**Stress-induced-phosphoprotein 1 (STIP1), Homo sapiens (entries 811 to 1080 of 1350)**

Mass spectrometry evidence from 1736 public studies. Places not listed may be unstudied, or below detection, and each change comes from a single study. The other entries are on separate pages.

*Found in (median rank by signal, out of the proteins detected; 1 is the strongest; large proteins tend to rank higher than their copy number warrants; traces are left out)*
• prostate tumor orthograft (Homo sapiens with Mus musculus)  #520 of 3000 (1 study)
• carotid atherosclerotic plaque  #540 of 3000 (2 studies, 200 to 860)
• striatum  #280 of 840 (1 study)
• anus  #500 of 2600 (1 study)
• MDA-MB-435 cells  #440 of 2000 (1 study)
• distal colon  #390 of 1600 (1 study)
• pheochromocytoma cells  #590 of 3600 (1 study)
• seminal vesicle  #420 of 1800 (1 study)
• upper respiratory tract swabs (Homo sapiens with Severe acute respiratory syndrome coronavirus 2)  #340 of 1200 (1 study)
• vagina (microbial community with Homo sapiens)  #230 of 520 (1 study)
• proximal colon  #390 of 1600 (1 study)
• glomeruli  #400 of 1600 (3 studies, 320 to 470)
• heart  #530 of 2800 (5 studies, 250 to 980)
• IMR-90 cells  #880 of 7500 (1 study)
• blood serum  #330 of 980 (2 studies, 230 to 420)
• olfactory neuroepithelial cells  #570 of 2900 (1 study)
• lateral ganglionic eminence  #290 of 770 (1 study)
• CuFi-5 cells  #640 of 3700 (1 study)
• interventricular septum  #780 of 5400 (1 study)
• carotid artery  #490 of 2200 (1 study)
• placental villi (Homo sapiens with Zika virus)  #600 of 3200 (1 study)
• bronchoalveolar lavage fluid (Homo sapiens with Severe acute respiratory syndrome coronavirus 2)  #290 of 720 (1 study)
• stratum corneum  #640 of 3500 (1 study)
• sonicate fluid  #470 of 1900 (2 studies, 420 to 510)
• pancreatic tumor stroma  #470 of 1900 (1 study)
• neural retina  #310 of 810 (1 study)
• cortex-derived Silk-Ovarioids  #260 of 580 (1 study)
• skin tumor  #880 of 6500 (1 study)
• cerebellar white matter  #330 of 890 (1 study)
• lymph node  #490 of 2000 (1 study)
• monocytes (Homo sapiens with Zika virus)  #590 of 2800 (1 study)
• occipital artery  #720 of 4200 (1 study)
• glomerulus  #450 of 1600 (6 studies, 320 to 620)
• decidua  #480 of 1900 (1 study)
• liver  #770 of 4700 (21 studies, middle half 610 to 1200)
• myotubes  #570 of 2500 (3 studies, 200 to 720)
• trigeminal ganglion  #540 of 2300 (1 study)
• thyroid  #500 of 1900 (3 studies, 380 to 710)
• liver spheroids  #700 of 3700 (2 studies, 410 to 990)
• thoracic aorta  #950 of 6800 (1 study)
• temporal artery  #750 of 4200 (1 study)
• Huh7 cells (Homo sapiens with Dengue virus)  #500 of 1800 (1 study)
• olfactory mucosa  #680 of 3300 (1 study)
• type 1 skeletal muscle fibers  #510 of 1900 (1 study)
• medulla-derived Silk-Ovarioids  #280 of 580 (1 study)
• drain fluid  #450 of 1500 (1 study)
• subplate  #340 of 830 (1 study)
• intestine  #550 of 2200 (1 study)
• terminal ileum  #460 of 1500 (1 study)
• gastric tumor stroma  #470 of 1500 (1 study)
• placental villi  #680 of 3200 (1 study)
• mature scar  #450 of 1400 (1 study)
• type 2 skeletal muscle fibers  #530 of 1900 (1 study)
• N/TERT-1 keratinocytes  #1000 of 6900 (1 study)
• medial ganglionic eminence  #350 of 760 (1 study)
• menstrual blood-derived mesenchymal stem cells  #450 of 1300 (1 study)
• jejunal mucosa  #1000 of 6400 (1 study)
• amygdala  #530 of 1700 (1 study)
• kidney tubules  #900 of 5000 (1 study)
• iPSC-derived skeletal muscle cells  #440 of 1200 (1 study)
• dorsal subventricular zone  #360 of 770 (1 study)
• intermediate monocytes  #830 of 4100 (1 study)
• esophageal epithelium  #670 of 2500 (1 study)
• cartilage  #340 of 620 (1 study)
• cultured adipocytes  #1100 of 6000 (1 study)
• myocardium  #720 of 2800 (1 study)
• lens  #400 of 880 (2 studies, 310 to 500)
• lung alveoli  #560 of 1700 (1 study)
• fibroblastic foci  #620 of 2000 (2 studies, 540 to 700)
• 1411H cells  #630 of 2100 (1 study)
• hepatocytes  #830 of 3500 (7 studies, 480 to 1400)
• temporal cortex  #1000 of 4800 (2 studies, 910 to 1100)
• spinal cord  #420 of 820 (1 study)
• jejunal enterocytes  #1100 of 6200 (1 study)
• craniopharyngioma  #890 of 3600 (1 study)
• dental pulp  #440 of 870 (1 study)
• surgical drain fluid  #610 of 1700 (1 study)
• kidney  #820 of 3100 (8 studies, middle half 600 to 940)
• left ventricle myocardium  #620 of 1700 (2 studies, 420 to 820)
• HepaRG cells  #700 of 2200 (3 studies, 450 to 750)
• right atrial appendage  #950 of 3900 (1 study)
• amnion  #700 of 2100 (1 study)
• bile duct  #800 of 2800 (2 studies, 480 to 1100)
• brain parenchyma  #370 of 570 (1 study)
• duodenum  #610 of 1500 (1 study)
• hepatocyte spheroids  #910 of 3200 (3 studies, 530 to 1100)
• CHP-212 cells  #710 of 1900 (1 study)
• follicular fluid  #510 of 980 (1 study)
• placenta barrier model  #1400 of 7000 (1 study)
• appendix  #780 of 2000 (1 study)
• epithelium overlying fibroblastic foci  #870 of 2500 (1 study)
• gingival crevicular fluid  #540 of 880 (1 study)
• breast lobules  #540 of 900 (1 study)
• nucleus pulposus  #520 of 830 (1 study)
• gingiva  #700 of 1400 (1 study)
• dermal interstitial fluid  #670 of 1300 (1 study)
• saliva  #570 of 900 (4 studies, 320 to 720)
• gingival epithelial cells  #640 of 1100 (1 study)
• bile  #860 of 2000 (2 studies, 490 to 1200)
• rectal cancer  #1200 of 4000 (1 study)
• epiretinal membrane  #670 of 1200 (1 study)
• sweat  #640 of 940 (1 study)
• semen  #880 of 1800 (1 study)
• sputum  #900 of 1800 (3 studies, 230 to 1300)
• saliva (microbial community with Homo sapiens)  #710 of 1100 (1 study)
• low-grade serous ovarian cancer cells  #1400 of 3400 (1 study)
• tubulointerstitium  #880 of 1300 (1 study)
• intracellular in epithelial cells (Pseudomonas aeruginosa with Homo sapiens)  #1700 of 4200 (1 study)
• HBLAK cells  #1400 of 2400 (1 study)
• amniotic fluid cells  #1200 of 1800 (3 studies)
• urine  #1400 of 2300 (1 study)
• dental plaque (microbial community with Homo sapiens)  #1400 of 2500 (1 study)
• HFF cells infected with parasites (Toxoplasma gondii with Homo sapiens)  #1900 of 4000 (1 study)

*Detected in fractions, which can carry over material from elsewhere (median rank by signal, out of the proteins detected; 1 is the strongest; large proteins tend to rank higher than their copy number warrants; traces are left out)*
• K562 cells, NP-40-soluble fraction  #15 of 5400 (1 study)
• NCI-H2081 cells, culture medium  #18 of 1400 (1 study)
• hippocampus, RIPA buffer extract  #37 of 4200 (1 study)
• lung cancer cell lines, culture medium  #39 of 4100 (1 study)
• colorectal cancer cell lines, culture medium  #39 of 4100 (1 study)
• Huh7 cells, cytoplasm  #47 of 5700 (1 study)
• hippocampus, lysis buffer extract  #42 of 4300 (1 study)
• fibroblasts, cytosol  #50 of 6100 (1 study)
• fibroblasts, cytosol (Homo sapiens with Murine respirovirus)  #50 of 5900 (1 study)
• brain microvascular endothelial cells, culture medium  #32 of 1700 (1 study)
• OE21 cells, culture medium  #29 of 1200 (1 study)
• MEG-01 cells, secretome  #41 of 2300 (1 study)
• H522 cells, culture medium  #33 of 1300 (1 study)
• KM12L4a cells, culture medium  #50 of 2700 (1 study)
• HEK293 cells, soluble fraction  #63 of 4300 (1 study)
• HCC4018 cells, culture medium  #37 of 1500 (1 study)
• LAPC-4 cells, extracellular vesicles  #77 of 5600 (1 study)
• frontal cortex, sarkosyl-insoluble fraction  #28 of 720 (1 study)
• SUIT-2 cells, culture medium  #47 of 1900 (1 study)
• retina, lysis buffer extract  #79 of 4400 (1 study)
• 16HBE14o- cells, extracellular vesicles  #41 of 1200 (1 study)
• HEK293T cells, gel filtration complex fractions  #50 of 1500 (1 study)
• naive pluripotent stem cells, chromatin  #98 of 5600 (1 study)
• MDS-L cells, nucleus  #68 of 2400 (1 study)
• iPSC-derived cortical neurons, insoluble fraction  #82 of 3200 (1 study)
• HEK293F cells, cytoplasm  #110 of 5700 (1 study)
• apoptotic bodies, extracellular vesicles  #71 of 2200 (1 study)
• cancer-associated fibroblasts, culture medium  #97 of 4100 (1 study)
• HCT116 cells, culture medium  #76 of 2400 (2 studies, 62 to 91)
• MIA PaCa-2 cells, culture medium  #79 of 2500 (3 studies, 59 to 160)
• HEK293T cells, microsomes  #130 of 6400 (1 study)
• HNSCC cell lines, culture medium  #89 of 3000 (1 study)
• pancreatic ductal adenocarcinoma cells, secretome  #94 of 3100 (1 study)
• Expi293F cells, extracellular vesicles  #93 of 2900 (1 study)
• MDA-MB-231 cells, culture medium  #90 of 2300 (4 studies, 28 to 190)
• WI-26 fibroblasts, culture medium  #83 of 2000 (1 study)
• MDA-MB-468 cells, culture medium  #93 of 2400 (1 study)
• HIPEC cells, extracellular vesicles (Homo sapiens with Human betaherpesvirus 5)  #91 of 2300 (1 study)
• LN-308 cells, culture medium  #63 of 1100 (1 study)
• KG-1a cells, SMA-resistant membranes  #100 of 2700 (1 study)
• HBEC34-KT cells, culture medium  #74 of 1400 (1 study)
• red blood cells, membranes  #70 of 1100 (1 study)
• cancer-associated myofibroblasts, culture medium  #68 of 1000 (1 study)
• H2228 cells, culture medium  #78 of 1300 (1 study)
• MIA PaCa-2 cells, soluble fraction  #100 of 2000 (1 study)
• appendix, lysosome-enriched fraction  #100 of 2100 (1 study)
• COLO 205 cells, culture medium  #110 of 2200 (1 study)
• fetal cortex cerebroids, cellular CHAPS-soluble fraction  #120 of 2700 (1 study)
• HCT116 cells, cytoplasm  #130 of 3000 (2 studies, 70 to 180)
• pancreatic cancer cell lines, culture medium  #130 of 2900 (2 studies, 19 to 240)
• brain, total lysate  #78 of 1100 (1 study)
• H1703 cells, culture medium  #80 of 1100 (1 study)
• JEG-3 cells, extracellular vesicles (Homo sapiens with Zika virus)  #98 of 1600 (1 study)
• COLO 205 cells, extracellular vesicles  #110 of 2100 (1 study)
• HEK293 cells, culture medium  #110 of 1900 (2 studies, 72 to 140)
• spinal microtissues, culture medium  #71 of 830 (1 study)
• HIPEC cells, extracellular vesicles  #120 of 2200 (1 study)
• RKO cells, culture medium  #120 of 2200 (1 study)
• prostate cancer cells, culture medium  #150 of 3600 (2 studies, 68 to 240)
• BLaER1 cells, chromatin  #180 of 4800 (1 study)
• seminal plasma, extracellular vesicles  #130 of 2200 (1 study)
• neuroblastoma tumoroids, culture medium  #94 of 1200 (1 study)
• C-33 A cells, cytoplasm  #130 of 2300 (1 study)
• HS-5 cells, culture medium  #120 of 1900 (1 study)
• cerebral cortex, synaptoneurosomes  #200 of 5400 (1 study)
• KU812 cells, RNA-binding proteome  #100 of 1400 (1 study)
• HEK293 cells, nucleus  #99 of 1200 (1 study)
• HEK293 cells, cytosol  #130 of 2200 (2 studies, 78 to 190)
• U937 cells, culture medium  #130 of 2100 (1 study)
• C91/PL cells, virions (Homo sapiens with Human T-lymphotropic virus 1)  #140 of 2100 (1 study)
• iPSC-derived astrocytes, culture medium  #170 of 3100 (1 study)
• HEK293F cells, cytosol  #160 of 2900 (1 study)
• frontal cortex, aggregate-depleted supernatant  #120 of 1500 (1 study)
• kidney organoids, cellular fraction  #200 of 4100 (1 study)
• HBEC3-KT cells, culture medium  #65 of 460 (1 study)
• retina, RIPA buffer extract  #210 of 4600 (1 study)
• spinal cord, synaptoneurosomes  #230 of 5500 (1 study)
• LS1034 cells, culture medium  #230 of 5700 (1 study)
• HCT116 cells, extracellular vesicles  #130 of 1800 (1 study)
• SiHa cells, cytoplasm  #140 of 2200 (1 study)
• HUVEC, culture medium  #170 of 3100 (1 study)
• 16HBE14o- cells, microvesicles  #190 of 3800 (1 study)
• pancreatic cancer cells, culture medium  #110 of 1300 (1 study)
• MIA PaCa-2 cells, membranes  #150 of 2300 (1 study)
• pancreatic cancer cell lines, cell surface  #190 of 3600 (1 study)
• bronchoalveolar lavage fluid, depleted of abundant proteins  #130 of 1700 (1 study)
• MDA-MB-231 cells, cytosol  #210 of 4200 (1 study)
• LoVo cells, culture medium  #150 of 2100 (1 study)
• pancreatic cancer stem cells, culture medium  #120 of 1400 (1 study)
• DiFi cells, extracellular nanoparticles  #120 of 1300 (1 study)
• HEK293T cells, extracellular vesicles  #160 of 2300 (4 studies, 31 to 250)
• endothelial cell-pericyte junctions, cell-cell junctions  #86 of 630 (1 study)
• BxPC-3 cells, culture medium  #170 of 2600 (1 study)
• Ewing sarcoma xenograft tumors, plasma membrane (Homo sapiens with Mus musculus)  #150 of 1800 (1 study)
• engineered vascular tissue, soluble extract  #310 of 8100 (1 study)
• breast cancer cell lines, culture medium  #130 of 1500 (1 study)
• 3D bone model, culture medium  #170 of 2300 (1 study)
• LoVo cells, extracellular vesicles  #160 of 2000 (1 study)
• MOLM-14 cells, extracellular vesicles  #200 of 2800 (1 study)
• Huh7 cells, culture medium  #140 of 1400 (1 study)
• BEAS-2B cells, cytoplasm  #230 of 3800 (1 study)
• amniotic epithelial cells, culture medium  #110 of 890 (1 study)
• 16HBE14o- cells, microvesicles (Homo sapiens with Mycobacteroides abscessus)  #250 of 4500 (1 study)
• SW1573 cells, culture medium  #120 of 970 (1 study)
• fibroblasts, culture medium  #76 of 400 (1 study)
• HD-MB03 cells, nucleus  #180 of 2200 (1 study)
• MDA-MB-231 cells, sheddome supernatant  #180 of 2100 (1 study)
• foreskin fibroblasts, cytoplasm  #300 of 5900 (1 study)
• JEG-3 cells, extracellular vesicles  #160 of 1600 (1 study)
• Jurkat cells, extracellular vesicles  #220 of 3100 (2 studies, 63 to 370)
• MCF-7 cells, extracellular vesicles  #180 of 2100 (3 studies, 140 to 550)
• KE-37 cells, centrosomes  #220 of 3000 (1 study)
• Caco-2 cells, extracellular vesicles  #170 of 1700 (1 study)
• tumoroids, culture medium  #110 of 760 (1 study)
• SW480 cells, culture medium  #250 of 3700 (2 studies, 180 to 320)
• PANC-1 cells, extracellular vesicles  #210 of 2500 (1 study)
• LN-18 cells, culture medium  #96 of 510 (1 study)
• iPSC-derived astrocytes, extracellular vesicles  #260 of 3600 (1 study)
• brain, sarkosyl-insoluble fraction  #210 of 2500 (1 study)
• iPSC-derived astrocytes, extracellular vesicles (Homo sapiens with JC polyomavirus)  #260 of 3600 (1 study)
• Jurkat cells, SMA-resistant membranes  #170 of 1500 (1 study)
• HCC4011 cells, culture medium  #130 of 850 (1 study)
• PANC-1 cells, culture medium  #180 of 1600 (3 studies, 69 to 200)
• Man-13 embryonic stem cells, culture medium  #210 of 2300 (1 study)
• HPDE cells, culture medium  #200 of 2000 (1 study)
• H1975 cells, culture medium  #140 of 920 (2 studies, 130 to 140)
• pancreatic stellate cells, culture medium  #200 of 2100 (1 study)
• NB-19 cells, culture medium  #120 of 750 (1 study)
• monocyte-derived macrophages, culture medium  #140 of 930 (1 study)
• white matter, extracellular vesicles  #270 of 3500 (1 study)
• fibroblasts, nucleus (Homo sapiens with Murine respirovirus)  #370 of 6600 (1 study)
• hemodialysis filter membrane eluate, eluate  #150 of 1000 (1 study)
• brain microvascular endothelial cells, extracellular vesicles  #180 of 1500 (3 studies, 65 to 420)
• T-47D cells, extracellular vesicles  #120 of 690 (1 study)
• A549 cells, early endosomes (Homo sapiens with Influenza A virus)  #400 of 7400 (1 study)
• breast cancer bone metastatic cells, Dact1 condensates  #150 of 1100 (1 study)
• myotubes, culture medium  #230 of 2500 (1 study)
• HCT116 cells, membranes  #260 of 3100 (2 studies, 240 to 280)
• HCA2 fibroblasts, cytosol  #82 of 300 (1 study)
• HepG2 cells, culture medium  #160 of 1100 (1 study)
• HT-29 cells, extracellular vesicles  #230 of 2300 (1 study)
• HEK293T cells, FUS droplets  #230 of 2400 (1 study)
• nasal epithelial cells, mucus  #300 of 4000 (1 study)
• K562 cells, extracellular vesicles  #200 of 1700 (2 studies, 170 to 240)
• neutrophils, cytosol  #190 of 1500 (1 study)
• fibroblasts, nucleus  #410 of 6600 (1 study)
• H3255 cells, culture medium  #140 of 840 (1 study)
• iPSC-derived motor neurons, synaptosomes  #290 of 3300 (1 study)
• 1411H cells, culture medium  #160 of 990 (1 study)
• SU-DHL-5 cells, chromatin  #300 of 3400 (1 study)
• bronchial epithelial cells, mucus  #320 of 4000 (1 study)
• A549 cells, late endosomes (Homo sapiens with Influenza A virus)  #440 of 7200 (1 study)
• HT-29 cells, culture medium  #240 of 2200 (1 study)
• stomach, ultrafiltrate below 10 kDa  #210 of 1700 (1 study)
• N/TERT keratinocytes, culture medium  #140 of 740 (1 study)
• salivary pellicle, 3-min pellicle  #120 of 470 (1 study)
• HCT116 cells, nucleus  #320 of 3500 (3 studies, 140 to 920)